Kidney metabolites in Aldh7a1 knockout versus wild-type mice

Whole kidneys from adult Aldh7a1 knockout and wild-type mice of both sexes on a standard diet were compared by HILIC LC-MS. ALDH7A1 (antiquitin) converts α-aminoadipic semialdehyde, in equilibrium with piperideine-6-carboxylate, to α-aminoadipate during lysine degradation.

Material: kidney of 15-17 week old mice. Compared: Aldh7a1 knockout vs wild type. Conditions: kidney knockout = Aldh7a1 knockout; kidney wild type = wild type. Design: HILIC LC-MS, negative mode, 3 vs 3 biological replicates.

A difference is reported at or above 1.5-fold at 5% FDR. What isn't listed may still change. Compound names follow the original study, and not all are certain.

Of 201 compounds compared, 4 were higher and none lower in “kidney knockout” than in “kidney wild type”.

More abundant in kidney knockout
* Piperideine-6-carboxylic acid or Piperideine-2-carboxylic acid  20-fold
* Pipecolic acid  14-fold
* Saccharopine  9.1-fold

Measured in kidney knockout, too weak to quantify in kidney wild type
* 6-Oxopipecolic acid  3/3 replicates

Lysine intermediates upstream of the missing enzyme increase: piperideine carboxylate, pipecolate and saccharopine. 6-Oxopipecolate, an oxidation product of piperideine-6-carboxylate, was detected in knockout but not wild-type kidney.